## LRRC4 Leucine-rich repeat-containing protein 4 in Homo sapiens

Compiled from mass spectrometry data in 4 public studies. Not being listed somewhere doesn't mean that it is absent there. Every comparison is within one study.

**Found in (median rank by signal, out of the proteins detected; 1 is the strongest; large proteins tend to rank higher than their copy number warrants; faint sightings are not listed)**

cerebrospinal fluid — no. 680 of 1300 (2 studies, 430 to 930)
prefrontal cortex — no. 4600 of 8500 (1 study)

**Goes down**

human iPSC-derived (KOLF2.1J) neurons differentiated for 21 days | H1N1 (MOI 5, 5 days) vs mock infection | 1.6-fold (n=3)